PSMD6 – 26S proteasome non-ATPase regulatory subunit 6 in Oryctolagus cuniculus

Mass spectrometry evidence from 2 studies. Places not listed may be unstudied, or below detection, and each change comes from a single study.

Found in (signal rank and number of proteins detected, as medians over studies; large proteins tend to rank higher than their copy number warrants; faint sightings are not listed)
heart left ventricle — no. 840 of 4300 (1 study)
liver (Oryctolagus cuniculus with Rabbit haemorrhagic disease virus) — no. 570 of 1200 (1 study)
liver — no. 710 of 1100 (1 study)